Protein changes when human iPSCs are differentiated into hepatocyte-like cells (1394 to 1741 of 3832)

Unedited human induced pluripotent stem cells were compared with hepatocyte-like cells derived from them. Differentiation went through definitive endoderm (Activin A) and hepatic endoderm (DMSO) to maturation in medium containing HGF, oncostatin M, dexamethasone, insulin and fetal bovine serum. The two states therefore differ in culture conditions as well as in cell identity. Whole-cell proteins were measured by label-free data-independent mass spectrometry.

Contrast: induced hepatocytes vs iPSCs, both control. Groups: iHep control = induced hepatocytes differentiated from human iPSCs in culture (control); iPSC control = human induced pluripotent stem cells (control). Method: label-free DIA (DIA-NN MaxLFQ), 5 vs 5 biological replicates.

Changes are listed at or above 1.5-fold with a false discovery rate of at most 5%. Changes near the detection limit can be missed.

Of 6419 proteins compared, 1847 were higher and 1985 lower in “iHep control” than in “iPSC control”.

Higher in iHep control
CKAP4 (Cytoskeleton-associated protein 4): 3.3x, 5/5 agree; IGF2BP2 (Insulin-like growth factor 2 mRNA-binding protein 2): 3.3x, 5/5 agree; SPARC (SPARC): 3.3x, 5/5 agree; PCYOX1 (Prenylcysteine oxidase 1): 3.3x, 5/5 agree; LMCD1 (LIM and cysteine-rich domains protein 1): 3.3x, 5/5 agree; ABCB10 (ATP-binding cassette sub-family B member 10, mitochondrial): 3.3x, 5/5 agree; BASP1 (Brain acid soluble protein 1): 3.3x, 5/5 agree; CKB (Creatine kinase B-type): 3.3x, 5/5 agree; GSR (Glutathione reductase, mitochondrial): 3.3x, 5/5 agree; TXNRD1 (Thioredoxin reductase 1, cytoplasmic): 3.3x, 5/5 agree; GBA2 (Non-lysosomal glucosylceramidase): 3.3x, 5/5 agree; GNPAT (Dihydroxyacetone phosphate acyltransferase): 3.3x, 5/5 agree; SEC23A (Protein transport protein Sec23A): 3.3x, 5/5 agree; LACTB (Serine beta-lactamase-like protein LACTB, mitochondrial): 3.3x, 5/5 agree; TTC38 (Tetratricopeptide repeat protein 38): 3.3x, 5/5 agree; DCXR (L-xylulose reductase): 3.3x, 5/5 agree; SLAIN2 (SLAIN motif-containing protein 2): 3.2x, 5/5 agree.
TAGLN2 (Transgelin-2): 3.2x, 5/5 agree; EPHB3 (Ephrin type-B receptor 3): 3.2x, 5/5 agree; IMPA2 (Inositol monophosphatase 2): 3.2x, 5/5 agree; HSD17B4 (Peroxisomal multifunctional enzyme type 2): 3.2x, 5/5 agree; ANXA5 (Annexin A5): 3.2x, 5/5 agree; GSTO1 (Glutathione S-transferase omega-1): 3.2x, 5/5 agree; IGSF3 (Immunoglobulin superfamily member 3): 3.2x, 5/5 agree; S100A11 (Protein S100-A11): 3.2x, 5/5 agree; SPRYD7 (SPRY domain-containing protein 7): 3.2x, 5/5 agree; ATP9A (Probable phospholipid-transporting ATPase IIA): 3.2x, 5/5 agree; SNX4 (Sorting nexin-4): 3.2x, 5/5 agree; PTPRF (Receptor-type tyrosine-protein phosphatase F): 3.2x, 5/5 agree; CAST (Calpastatin): 3.1x, 5/5 agree; EHBP1 (EH domain-binding protein 1): 3.1x, 5/5 agree; DLG1 (Disks large homolog 1): 3.1x, 5/5 agree; SLC25A16 (Solute carrier family 25 member 16): 3.1x, 5/5 agree; ACAT1 (Acetyl-CoA acetyltransferase, mitochondrial): 3.1x, 5/5 agree.
CTSL (Procathepsin L): 3.1x, 5/5 agree; TNFRSF10C (Tumor necrosis factor receptor superfamily member 10C): 3.1x, 5/5 agree; UTRN (Utrophin): 3.1x, 5/5 agree; PRKCZ (Protein kinase C zeta type): 3.1x, 5/5 agree; NAT1 (Arylamine N-acetyltransferase 1): 3.1x, 5/5 agree; TMEM65 (Transmembrane protein 65): 3.1x, 5/5 agree; TMEM41A (Transmembrane protein 41A): 3.1x, 5/5 agree; RAB1A (Ras-related protein Rab-1A): 3.1x, 5/5 agree; ACADM (Medium-chain specific acyl-CoA dehydrogenase, mitochondrial): 3.1x, 5/5 agree; CCDC120 (Coiled-coil domain-containing protein 120): 3.1x, 5/5 agree; COPG1 (Coatomer subunit gamma-1): 3.1x, 5/5 agree; RALB (Ras-related protein Ral-B): 3.1x, 5/5 agree; ACO2 (Aconitate hydratase, mitochondrial): 3.1x, 5/5 agree; PRDX3 (Thioredoxin-dependent peroxide reductase, mitochondrial): 3.1x, 5/5 agree; NNT (NAD(P) transhydrogenase, mitochondrial): 3.1x, 5/5 agree; C2orf72 (Uncharacterized protein C2orf72): 3x, 5/5 agree; SLC35B2 (Adenosine 3'-phospho 5'-phosphosulfate transporter 1): 3x, 5/5 agree.
DBT (Lipoamide acyltransferase component of branched-chain alpha-keto acid dehydrogenase complex, mitochondrial): 3x, 5/5 agree; AMT (Aminomethyltransferase, mitochondrial): 3x, 5/5 agree; MIDEAS (Mitotic deacetylase-associated SANT domain protein): 3x, 5/5 agree; TOR1AIP2 (Torsin-1A-interacting protein 2): 3x, 5/5 agree; NIPSNAP2 (Protein NipSnap homolog 2): 3x, 5/5 agree; APOE (Apolipoprotein E): 3x, 5/5 agree; DDAH2 (Putative hydrolase DDAH2): 3x, 5/5 agree; LMF2 (Lipase maturation factor 2): 3x, 5/5 agree; CRYBG2 (Beta/gamma crystallin domain-containing protein 2): 3x, 4/4 agree; ITFG1 (T-cell immunomodulatory protein): 3x, 5/5 agree; VWA5A (von Willebrand factor A domain-containing protein 5A): 3x, 5/5 agree; ABHD3 (Phospholipase ABHD3): 3x, 5/5 agree; RBMS1 (RNA-binding motif, single-stranded-interacting protein 1): 2.9x, 5/5 agree; ENPP4 (Bis(5'-adenosyl)-triphosphatase ENPP4): 2.9x, 5/5 agree; SH3BGRL3 (SH3 domain-binding glutamic acid-rich-like protein 3): 2.9x, 5/5 agree; ARMCX3 (Armadillo repeat-containing X-linked protein 3): 2.9x, 5/5 agree; MYO1B (Unconventional myosin-Ib): 2.9x, 5/5 agree.
BAG3 (BAG family molecular chaperone regulator 3): 2.9x, 5/5 agree; OSBPL2 (Oxysterol-binding protein-related protein 2): 2.9x, 5/5 agree; UFM1 (Ubiquitin-fold modifier 1): 2.9x, 5/5 agree; BCAM (Basal cell adhesion molecule): 2.9x, 5/5 agree; HPS5 (BLOC-2 complex member HPS5): 2.9x, 4/4 agree; YBX2 (Y-box-binding protein 2): 2.9x, 5/5 agree; EPHX1 (Epoxide hydrolase 1): 2.9x, 5/5 agree; KLRG2 (Killer cell lectin-like receptor subfamily G member 2): 2.9x, 5/5 agree; CTH (Cystathionine gamma-lyase): 2.9x, 5/5 agree; LPCAT3 (Lysophospholipid acyltransferase 5): 2.9x, 5/5 agree; NUDT19 (Acyl-coenzyme A diphosphatase NUDT19): 2.9x, 5/5 agree; TMOD3 (Tropomodulin-3): 2.9x, 5/5 agree; ATP6V0A1 (V-type proton ATPase 116 kDa subunit a 1): 2.9x, 5/5 agree; DYNC1LI2 (Cytoplasmic dynein 1 light intermediate chain 2): 2.9x, 5/5 agree; GGT1 (Glutathione hydrolase 1 proenzyme): 2.9x, 5/5 agree; ABCA2 (ATP-binding cassette sub-family A member 2): 2.9x, 4/4 agree; MYH9 (Myosin-9): 2.9x, 5/5 agree.
SEZ6L2 (Seizure 6-like protein 2): 2.9x, 5/5 agree; PGM3 (Phosphoacetylglucosamine mutase): 2.9x, 5/5 agree; HADH (Hydroxyacyl-coenzyme A dehydrogenase, mitochondrial): 2.9x, 5/5 agree; B2M (Beta-2-microglobulin): 2.9x, 5/5 agree; SEC31A (Protein transport protein Sec31A): 2.9x, 5/5 agree; ECHS1 (Enoyl-CoA hydratase, mitochondrial): 2.9x, 5/5 agree; CORO1C (Coronin-1C): 2.8x, 5/5 agree; ACOT9 (Acyl-coenzyme A thioesterase 9, mitochondrial): 2.8x, 5/5 agree; NEK7 (Serine/threonine-protein kinase Nek7): 2.8x, 5/5 agree; PEX13 (Peroxisomal membrane protein PEX13): 2.8x, 5/5 agree; C19orf25 (UPF0449 protein C19orf25): 2.8x, 4/4 agree; GALE (UDP-glucose 4-epimerase): 2.8x, 5/5 agree; COLGALT1 (Procollagen galactosyltransferase 1): 2.8x, 5/5 agree; LIMA1 (LIM domain and actin-binding protein 1): 2.8x, 5/5 agree; FARP1 (FERM, ARHGEF and pleckstrin domain-containing protein 1): 2.8x, 5/5 agree; MGAT5 (Alpha-1,6-mannosylglycoprotein 6-beta-N-acetylglucosaminyltransferase A): 2.8x, 5/5 agree; CKM (Creatine kinase M-type): 2.8x, 5/5 agree.
CORO1A (Coronin-1A): 2.8x, 5/5 agree; RIOK1 (Serine/threonine-protein kinase RIO1): 2.8x, 3/3 agree; ERP44 (Endoplasmic reticulum resident protein 44): 2.8x, 5/5 agree; TMED4 (Transmembrane emp24 domain-containing protein 4): 2.8x, 5/5 agree; MOV10 (Helicase MOV-10): 2.8x, 5/5 agree; SPTAN1 (Spectrin alpha chain, non-erythrocytic 1): 2.8x, 5/5 agree; EHD1 (EH domain-containing protein 1): 2.8x, 5/5 agree; PRRC1 (Protein PRRC1): 2.8x, 5/5 agree; AIFM2 (Ferroptosis suppressor protein 1): 2.8x, 5/5 agree; SDC4 (Syndecan-4): 2.8x, 5/5 agree.

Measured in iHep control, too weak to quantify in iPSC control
HGD (Homogentisate 1,2-dioxygenase): 5/5 replicates; GATA6 (Transcription factor GATA-6): 5/5 replicates; PIGN (GPI ethanolamine phosphate transferase 1): 4/5 replicates; PIK3CB (Phosphatidylinositol 4,5-bisphosphate 3-kinase catalytic subunit beta isoform): 5/5 replicates; TINAGL1 (Tubulointerstitial nephritis antigen-like): 5/5 replicates; SCUBE2 (Signal peptide, CUB and EGF-like domain-containing protein 2): 5/5 replicates; HECW2 (E3 ubiquitin-protein ligase HECW2): 4/5 replicates; TFPI (Tissue factor pathway inhibitor): 5/5 replicates; PRSS12 (Neurotrypsin): 4/5 replicates.
SPAG1 (Sperm-associated antigen 1): 5/5 replicates; DMXL2 (DmX-like protein 2): 5/5 replicates; RPS6KA4 (Ribosomal protein S6 kinase alpha-4): 4/5 replicates; SYTL1 (Synaptotagmin-like protein 1): 4/5 replicates.

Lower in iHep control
TTC4 (Tetratricopeptide repeat protein 4): 2.7x, 2/2 agree; UPF3B (Regulator of nonsense transcripts 3B): 2.7x, 4/4 agree; ATAD3B (ATPase family AAA domain-containing protein 3B): 2.7x, 5/5 agree; TYW1 (S-adenosyl-L-methionine-dependent tRNA 4-demethylwyosine synthase TYW1): 2.7x, 5/5 agree; GTF3C4 (General transcription factor 3C polypeptide 4): 2.7x, 5/5 agree; GIT1 (ARF GTPase-activating protein GIT1): 2.7x, 5/5 agree; FRAS1 (Extracellular matrix organizing protein FRAS1): 2.7x, 5/5 agree; USP32 (Ubiquitin carboxyl-terminal hydrolase 32): 2.7x, 3/3 agree; RPS13 (Small ribosomal subunit protein uS15): 2.7x, 5/5 agree; CHAF1B (Chromatin assembly factor 1 subunit B): 2.7x, 5/5 agree; RRP1B (Ribosomal RNA processing protein 1 homolog B): 2.7x, 5/5 agree; MYG1 (MYG1 exonuclease): 2.7x, 5/5 agree.
DPYSL2 (Dihydropyrimidinase-related protein 2): 2.7x, 5/5 agree; GTF3C3 (General transcription factor 3C polypeptide 3): 2.7x, 5/5 agree; FADS1 (Acyl-CoA (8-3)-desaturase): 2.7x, 4/4 agree; CSE1L (Exportin-2): 2.7x, 5/5 agree; NME4 (Nucleoside diphosphate kinase, mitochondrial): 2.7x, 5/5 agree; CWC27 (Spliceosome-associated protein CWC27 homolog): 2.7x, 5/5 agree; RPF2 (Ribosome production factor 2 homolog): 2.7x, 5/5 agree; NAP1L1 (Nucleosome assembly protein 1-like 1): 2.7x, 5/5 agree; IPO9 (Importin-9): 2.7x, 5/5 agree; GTF3C1 (General transcription factor 3C polypeptide 1): 2.7x, 5/5 agree; POLR3B (DNA-directed RNA polymerase III subunit RPC2): 2.6x, 5/5 agree; IMP3 (U3 small nucleolar ribonucleoprotein protein IMP3): 2.6x, 3/3 agree.
AKR1B1 (Aldo-keto reductase family 1 member B1): 2.6x, 5/5 agree; WDR36 (WD repeat-containing protein 36): 2.6x, 5/5 agree; BCAT1 (Branched-chain-amino-acid aminotransferase, cytosolic): 2.6x, 5/5 agree; BMS1 (Ribosome biogenesis protein BMS1 homolog): 2.6x, 4/4 agree; MTRF1L (Peptide chain release factor 1-like, mitochondrial): 2.6x, 5/5 agree; SNAPC4 (snRNA-activating protein complex subunit 4): 2.6x, 2/2 agree; APP (Amyloid-beta precursor protein): 2.6x, 5/5 agree; DDX18 (ATP-dependent RNA helicase DDX18): 2.6x, 5/5 agree; GSPT1 (Eukaryotic peptide chain release factor GTP-binding subunit ERF3A): 2.6x, 5/5 agree; NUDT1 (Oxidized purine nucleoside triphosphate hydrolase): 2.6x, 3/3 agree; PWP1 (Periodic tryptophan protein 1 homolog): 2.6x, 5/5 agree; GOLPH3L (Golgi phosphoprotein 3-like): 2.6x, 5/5 agree.
SMARCA5 (SWI/SNF-related matrix-associated actin-dependent regulator of chromatin subfamily A member 5): 2.6x, 5/5 agree; POM121 (Nuclear envelope pore membrane protein POM 121): 2.6x, 5/5 agree; FDFT1 (Squalene synthase): 2.6x, 5/5 agree; CAPRIN1 (Caprin-1): 2.6x, 5/5 agree; USP33 (Ubiquitin carboxyl-terminal hydrolase 33): 2.6x, 5/5 agree; SLC12A2 (Solute carrier family 12 member 2): 2.6x, 5/5 agree; PTGES3 (Prostaglandin E synthase 3): 2.6x, 5/5 agree; KDM4A (Lysine-specific demethylase 4A): 2.6x, 3/3 agree; DIDO1 (Death-inducer obliterator 1): 2.6x, 5/5 agree; XRN2 (5'-3' exoribonuclease 2): 2.6x, 5/5 agree; DNAJA1 (DnaJ homolog subfamily A member 1): 2.6x, 5/5 agree; CNPY4 (Protein canopy homolog 4): 2.6x, 2/2 agree.
WWP2 (NEDD4-like E3 ubiquitin-protein ligase WWP2): 2.6x, 5/5 agree; GMPS (GMP synthase [glutamine-hydrolyzing]): 2.6x, 5/5 agree; CLNS1A (Methylosome subunit pICln): 2.6x, 2/2 agree; NR2C1 (Nuclear receptor subfamily 2 group C member 1): 2.6x, 4/4 agree; HMGCR (3-hydroxy-3-methylglutaryl-coenzyme A reductase): 2.6x, 5/5 agree; RRP12 (RRP12-like protein): 2.6x, 5/5 agree; TRIM27 (Zinc finger protein RFP): 2.6x, 2/2 agree; WDR6 (tRNA (34-2'-O)-methyltransferase regulator WDR6): 2.6x, 5/5 agree; FHL1 (Four and a half LIM domains protein 1): 2.6x, 5/5 agree; PREPL (Prolyl endopeptidase-like): 2.6x, 5/5 agree; TRIM22 (E3 ubiquitin-protein ligase TRIM22): 2.6x, 2/2 agree; USP36 (Ubiquitin carboxyl-terminal hydrolase 36): 2.6x, 5/5 agree.
SAP130 (Histone deacetylase complex subunit SAP130): 2.6x, 5/5 agree; TRMT5 (tRNA (guanine(37)-N(1))-methyltransferase): 2.6x, 5/5 agree; NDC1 (Nucleoporin NDC1): 2.6x, 5/5 agree; CCDC8 (Coiled-coil domain-containing protein 8): 2.6x, 4/4 agree; NOC2L (Nucleolar complex protein 2 homolog): 2.6x, 5/5 agree; ZNF668 (Zinc finger protein 668): 2.6x, 5/5 agree; CLSTN1 (Calsyntenin-1): 2.6x, 4/4 agree; RUVBL2 (RuvB-like 2): 2.6x, 5/5 agree; UGP2 (UTP--glucose-1-phosphate uridylyltransferase): 2.5x, 5/5 agree; CCDC86 (Coiled-coil domain-containing protein 86): 2.5x, 5/5 agree; SMYD5 (Protein-lysine N-trimethyltransferase SMYD5): 2.5x, 2/2 agree; RPS18 (Small ribosomal subunit protein uS13): 2.5x, 5/5 agree.
TPP2 (Tripeptidyl-peptidase 2): 2.5x, 5/5 agree; ZNF615 (Zinc finger protein 615): 2.5x, 4/4 agree; CHCHD5 (Coiled-coil-helix-coiled-coil-helix domain-containing protein 5): 2.5x, 5/5 agree; EIF1B (Eukaryotic translation initiation factor 1b): 2.5x, 5/5 agree; RPUSD2 (Pseudouridylate synthase RPUSD2): 2.5x, 5/5 agree; RPAIN (RPA-interacting protein): 2.5x, 4/4 agree; PBX1 (Pre-B-cell leukemia transcription factor 1): 2.5x, 2/2 agree; LIN28A (Protein lin-28 homolog A): 2.5x, 5/5 agree; NEO1 (Neogenin): 2.5x, 2/2 agree; IQSEC2 (IQ motif and SEC7 domain-containing protein 2): 2.5x, 3/3 agree; KCTD10 (BTB/POZ domain-containing adapter for CUL3-mediated RhoA degradation protein 3): 2.5x, 2/2 agree; CSDE1 (Cold shock domain-containing protein E1): 2.5x, 5/5 agree.
MORC2 (ATPase MORC2): 2.5x, 4/4 agree; BOP1 (Ribosome biogenesis protein BOP1): 2.5x, 5/5 agree; SUMO2 (Small ubiquitin-related modifier 2): 2.5x, 5/5 agree; UBE2E3/UBE2E2 (Ubiquitin-conjugating enzyme E2 E3): 2.5x, 2/2 agree; RAN (GTP-binding nuclear protein Ran): 2.5x, 5/5 agree; NVL (Nuclear valosin-containing protein-like): 2.5x, 5/5 agree; NOCT (Nocturnin): 2.5x, 5/5 agree; CENPB (Major centromere autoantigen B): 2.5x, 5/5 agree; FARS2 (Phenylalanine--tRNA ligase, mitochondrial): 2.5x, 5/5 agree; RPS4X (Small ribosomal subunit protein eS4, X isoform): 2.5x, 5/5 agree; RAB34 (Ras-related protein Rab-34): 2.5x, 5/5 agree; YBX1 (Y-box-binding protein 1): 2.5x, 5/5 agree.
LRPPRC (Leucine-rich PPR motif-containing protein, mitochondrial): 2.5x, 5/5 agree; HMGB1 (High mobility group protein B1): 2.5x, 5/5 agree; EIF5A (Eukaryotic translation initiation factor 5A-1): 2.5x, 5/5 agree; HGH1 (Protein HGH1 homolog): 2.5x, 3/3 agree; LRWD1 (Leucine-rich repeat and WD repeat-containing protein 1): 2.4x, 2/2 agree; MNAT1 (CDK-activating kinase assembly factor MAT1): 2.4x, 5/5 agree; GDE1 (Glycerophosphodiester phosphodiesterase 1): 2.4x, 5/5 agree; SLC2A1 (Solute carrier family 2, facilitated glucose transporter member 1): 2.4x, 5/5 agree; CCT2 (T-complex protein 1 subunit beta): 2.4x, 5/5 agree; RPS20 (Small ribosomal subunit protein uS10): 2.4x, 5/5 agree; FAM76B (Protein FAM76B): 2.4x, 2/2 agree; WDR3 (WD repeat-containing protein 3): 2.4x, 4/4 agree.
NCAPH (Condensin complex subunit 2): 2.4x, 3/3 agree; SSBP3 (Single-stranded DNA-binding protein 3): 2.4x, 5/5 agree; COL6A1 (Collagen alpha-1(VI) chain): 2.4x, 5/5 agree; GEMIN6 (Gem-associated protein 6): 2.4x, 5/5 agree.

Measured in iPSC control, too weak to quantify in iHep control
UAP1 (UDP-N-acetylhexosamine pyrophosphorylase): 5/5 replicates; ETV6 (Transcription factor ETV6): 5/5 replicates; DTX3 (Probable E3 ubiquitin-protein ligase DTX3): 4/5 replicates; CAMSAP1 (Calmodulin-regulated spectrin-associated protein 1): 5/5 replicates; R3HDM1 (R3H domain-containing protein 1): 5/5 replicates; MYO10 (Unconventional myosin-X): 5/5 replicates; UXT (Protein UXT): 5/5 replicates; ZNF544 (Zinc finger protein 544): 5/5 replicates; SIK3 (Serine/threonine-protein kinase SIK3): 5/5 replicates; FAIM (Fas apoptotic inhibitory molecule 1): 5/5 replicates; KANSL3 (KAT8 regulatory NSL complex subunit 3): 5/5 replicates; DNA2 (DNA replication ATP-dependent helicase/nuclease DNA2): 5/5 replicates; KIF15 (Kinesin-like protein KIF15): 5/5 replicates; ARAP3 (Arf-GAP with Rho-GAP domain, ANK repeat and PH domain-containing protein 3): 5/5 replicates; ADAMTS7 (A disintegrin and metalloproteinase with thrombospondin motifs 7): 5/5 replicates; BRD2 (Bromodomain-containing protein 2): 5/5 replicates; ATXN3 (Ataxin-3): 5/5 replicates; PMVK (Phosphomevalonate kinase): 5/5 replicates; NAA16 (N-alpha-acetyltransferase 16, NatA auxiliary subunit): 5/5 replicates; KIF5A (Kinesin heavy chain isoform 5A): 4/5 replicates.
ACTR8 (Actin-related protein 8): 5/5 replicates; FAM124A (Protein FAM124A): 5/5 replicates; FBN3 (Fibrillin-3): 5/5 replicates; ABT1 (Activator of basal transcription 1): 5/5 replicates; KIF23 (Kinesin-like protein KIF23): 5/5 replicates; DDX12P/DDX11 (Putative ATP-dependent DNA helicase DDX12): 5/5 replicates; PCDH18 (Protocadherin-18): 5/5 replicates; EDRF1 (Erythroid differentiation-related factor 1): 5/5 replicates; GTSE1 (G2 and S phase-expressed protein 1): 5/5 replicates; RNASEH2B (Ribonuclease H2 subunit B): 5/5 replicates; ZNF398 (Zinc finger protein 398): 5/5 replicates; PCLAF (PCNA-associated factor): 5/5 replicates; MMADHC (Cobalamin trafficking protein CblD): 4/5 replicates; ZNF696 (Zinc finger protein 696): 5/5 replicates; MUTYH (Adenine DNA glycosylase): 5/5 replicates; FBXO30 (F-box only protein 30): 5/5 replicates; HMCES (Abasic site processing protein HMCES): 5/5 replicates; CMIP (C-Maf-inducing protein): 5/5 replicates; EGFL7 (Epidermal growth factor-like protein 7): 5/5 replicates; FASTKD3 (FAST kinase domain-containing protein 3, mitochondrial): 4/5 replicates.
NUF2 (Kinetochore protein Nuf2): 5/5 replicates; FEM1B (Protein fem-1 homolog B): 5/5 replicates; PARP2 (Poly [ADP-ribose] polymerase 2): 5/5 replicates; ZNF667 (Zinc finger protein 667): 4/5 replicates; CCN2 (CCN family member 2): 5/5 replicates; TMEFF1 (Tomoregulin-1): 5/5 replicates; AAR2 (Protein AAR2 homolog): 5/5 replicates; RECQL4 (ATP-dependent DNA helicase Q4): 5/5 replicates; SOX13 (Transcription factor SOX-13): 5/5 replicates; RNF145 (RING finger protein 145): 5/5 replicates; PHF13 (PHD finger protein 13): 5/5 replicates; RBM41 (RNA-binding protein 41): 4/5 replicates; GLT8D2 (Glycosyltransferase 8 domain-containing protein 2): 4/5 replicates; GJC1 (Gap junction gamma-1 protein): 5/5 replicates; DPH2 (2-(3-amino-3-carboxypropyl)histidine synthase subunit 2): 5/5 replicates; TNIP2 (TNFAIP3-interacting protein 2): 4/5 replicates; GINS1 (DNA replication complex GINS protein PSF1): 5/5 replicates; PHIP (PH-interacting protein): 5/5 replicates; PIBF1 (Progesterone-induced-blocking factor 1): 5/5 replicates; LAMC3 (Laminin subunit gamma-3): 5/5 replicates.
ZNF724 (Zinc finger protein 724): 5/5 replicates; MOCS3 (Adenylyltransferase and sulfurtransferase MOCS3): 5/5 replicates; RAB20 (Ras-related protein Rab-20): 5/5 replicates; BRAT1 (Integrator complex assembly factor BRAT1): 5/5 replicates; SPDL1 (Protein Spindly): 5/5 replicates; DPH1 (2-(3-amino-3-carboxypropyl)histidine synthase subunit 1): 5/5 replicates; BRCA1 (Breast cancer type 1 susceptibility protein): 5/5 replicates; CTU2 (Cytoplasmic tRNA 2-thiolation protein 2): 4/5 replicates; GEN1 (Flap endonuclease GEN homolog 1): 4/5 replicates; PRMT7 (Protein arginine N-methyltransferase 7): 5/5 replicates; GSKIP (GSK3B-interacting protein): 5/5 replicates; FANCA (Fanconi anemia group A protein): 4/5 replicates; CRISPLD1 (Cysteine-rich secretory protein LCCL domain-containing 1): 5/5 replicates; YEATS2 (YEATS domain-containing protein 2): 5/5 replicates; DHX34 (Probable ATP-dependent RNA helicase DHX34): 5/5 replicates; ZNF850 (Zinc finger protein 850): 5/5 replicates; TNPO2 (Transportin-2): 5/5 replicates; LINGO1 (Leucine-rich repeat and immunoglobulin-like domain-containing nogo receptor-interacting protein 1): 5/5 replicates; AMER1 (APC membrane recruitment protein 1): 5/5 replicates; SNAP47 (Synaptosomal-associated protein 47): 4/5 replicates.
USP54 (Ubiquitin carboxyl-terminal hydrolase 54): 5/5 replicates; ZWILCH (Protein zwilch homolog): 5/5 replicates; ADGRV1 (Adhesion G-protein coupled receptor V1): 5/5 replicates; ZNF830 (Zinc finger protein 830): 4/5 replicates; SAPCD2 (Suppressor APC domain-containing protein 2): 5/5 replicates; RMI1 (RecQ-mediated genome instability protein 1): 5/5 replicates; NCS1 (Neuronal calcium sensor 1): 4/5 replicates; SLC7A6OS (Probable RNA polymerase II nuclear localization protein SLC7A6OS): 4/5 replicates; ATF6 (Cyclic AMP-dependent transcription factor ATF-6 alpha): 5/5 replicates; WDR75 (WD repeat-containing protein 75): 4/5 replicates; NANOGP8/NANOGP1/NANOG (Homeobox protein NANOGP8): 4/5 replicates; ADNP2 (Activity-dependent neuroprotector homeobox protein 2): 5/5 replicates; GYG2 (Glycogenin-2): 4/5 replicates; HERC1 (Probable E3 ubiquitin-protein ligase HERC1): 5/5 replicates; BEX4 (Protein BEX4): 4/5 replicates; RTTN (Rotatin): 5/5 replicates; WDCP (WD repeat and coiled-coil-containing protein): 4/5 replicates; ZNF608 (Zinc finger protein 608): 4/5 replicates; GPN3 (GPN-loop GTPase 3): 4/5 replicates; MIS18BP1 (Mis18-binding protein 1): 4/5 replicates.
PACSIN1 (Protein kinase C and casein kinase substrate in neurons protein 1): 4/5 replicates; GON4L (GON-4-like protein): 5/5 replicates; PAPOLG (Poly(A) polymerase gamma): 5/5 replicates; SLC19A1 (Reduced folate transporter): 5/5 replicates; RAD54L2 (Helicase ARIP4): 5/5 replicates; ICE1 (Little elongation complex subunit 1): 5/5 replicates; BCOR (BCL-6 corepressor): 5/5 replicates; DVL1 (Segment polarity protein dishevelled homolog DVL-1): 5/5 replicates; TIMELESS (Protein timeless homolog): 5/5 replicates; LMO4 (LIM domain transcription factor LMO4): 5/5 replicates; MELK (Maternal embryonic leucine zipper kinase): 4/5 replicates.